## dnajb1.L, DnaJ homolog subfamily B member 1, Xenopus laevis

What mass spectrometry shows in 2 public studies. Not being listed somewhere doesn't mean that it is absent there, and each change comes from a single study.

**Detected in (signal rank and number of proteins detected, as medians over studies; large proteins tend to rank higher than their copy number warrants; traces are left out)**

* oocytes	rank 2500 of 5100 (1 study)

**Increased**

* dexamethasone (48 h) vs not induced [Xenopus laevis A6-MCI kidney epithelial cells (inducible Multicilin)]: 1.8-fold (n=3)
* dexamethasone (72 h) vs not induced [Xenopus laevis A6-MCI kidney epithelial cells (inducible Multicilin)]: 1.6-fold (n=3)